== Felis catus UTRN Utrophin [A0ABI7X2K6] ==

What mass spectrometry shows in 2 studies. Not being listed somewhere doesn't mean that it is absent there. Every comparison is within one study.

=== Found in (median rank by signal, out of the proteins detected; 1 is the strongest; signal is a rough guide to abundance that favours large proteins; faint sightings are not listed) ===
- renal medulla: rank 370 of 2400 (1 study)
- renal cortex: rank 560 of 2600 (1 study)
- connective tissue: rank 1000 of 1800 (1 study)